== Spata2 – Spermatogenesis-associated protein 2, Mus musculus ==

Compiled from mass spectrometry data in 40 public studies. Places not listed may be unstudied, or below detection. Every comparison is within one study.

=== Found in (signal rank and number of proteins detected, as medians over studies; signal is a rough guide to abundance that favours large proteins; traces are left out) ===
  primary neurons	no. 3600 of 9200 (1 study)
  thalamus	no. 3700 of 8800 (1 study)
  cerebellum	no. 3300 of 7000 (2 studies, 3200 to 3400)
  cerebral cortex	no. 3900 of 6500 (4 studies, 2900 to 4500)
  brain	no. 4200 of 7200 (10 studies, middle half 3900 to 4700)
  prefrontal cortex	no. 4200 of 6400 (1 study)
  hippocampus	no. 4200 of 6400 (8 studies, middle half 2800 to 4600)
  bone marrow inflammatory monocytes	no. 4300 of 6700 (1 study)
  mini-oocytes	no. 4100 of 6000 (1 study)
  retina	no. 4500 of 7300 (1 study)
  striatum	no. 4900 of 8300 (2 studies, 4300 to 5400)
  cortical neurons	no. 5300 of 8600 (1 study)
  ML-1 cells	no. 4900 of 7000 (1 study)
  kidney	no. 6100 of 11000 (1 study)
  liver	no. 6300 of 11000 (1 study)
  hippocampal neurons	no. 5600 of 8000 (1 study)

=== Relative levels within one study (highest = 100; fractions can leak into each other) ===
  brain 100, kidney 44, liver 41

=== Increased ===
  activated vs naive — primary B cells from mouse lymph nodes — quantified only in Activated control (n=3)
  4 weeks vs 1 week of age — brain of C57BL/6J mice — 1.5x (n=9)

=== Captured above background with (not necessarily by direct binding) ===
  Homer1 turboID vs cytosolic turboID — streptavidin pull-downs of biotinylated proteins from mouse cortical neurons — 2.9x (n=2)
  PSD95 turboID vs no turboID — streptavidin pull-downs of biotinylated proteins from mouse cortical neurons — quantified only in PSD95 turboID (n=2)
  Advillin-Cre TurboID vs Cre-negative control, both given biotin water — streptavidin pull-downs from L3-L5 dorsal root ganglia of adult mice fed biotin water — 5.8x (n=8)
  PSD95 intrabody-TurboID vs control TurboID, wild-type mice, 1 month — biotinylated proteins captured from hippocampal CA1 pyramidal neurons of mice — 3.2x (n=4)
  PSD95 intrabody-TurboID vs control TurboID, AppNL-G-F mice, 1 month — biotinylated proteins captured from hippocampal CA1 pyramidal neurons of mice — 3.5x (n=4)
  PSD95 intrabody-TurboID vs control TurboID, wild-type mice, 6 months — biotinylated proteins captured from hippocampal CA1 pyramidal neurons of mice — 5.2x (n=4)
  PSD95 intrabody-TurboID vs control TurboID, AppNL-G-F mice, 6 months — biotinylated proteins captured from hippocampal CA1 pyramidal neurons of mice — 5.1x (n=4); this study has 4 more such comparisons
  PSD-targeted TurboID vs cytoplasmic TurboID — streptavidin pull-downs from somatosensory cortex of Tlx3-Cre mice (layer 5 IT neurons) — 2.2x (n=3)
  PSD-targeted TurboID vs no TurboID — streptavidin pull-downs from somatosensory cortex of Sim1-Cre mice (layer 5 PT neurons) — quantified only in Sim1 PSD (n=2)
  PSD-targeted TurboID vs cytoplasmic TurboID — streptavidin pull-downs from somatosensory cortex of Sim1-Cre mice (layer 5 PT neurons) — 2.1x (n=3)
  Anxa1-Cre APEX2 pull-down vs Cre-negative control, Lrrk2 G2019S vehicle — streptavidin pull-downs of APEX2-biotinylated proteins from the striatum of adult mice with Anxa1-Cre-targeted dopamine axons — quantified only in G2019S vehicle (n=3)

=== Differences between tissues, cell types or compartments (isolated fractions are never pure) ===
  kidney vs brain — Mus musculus — 2.3x lower (n=2)
  liver vs brain — Mus musculus — 2.4x lower (n=2)
  nucleus vs whole cell input — mouse neural stem cells — 2.6x higher (n=4)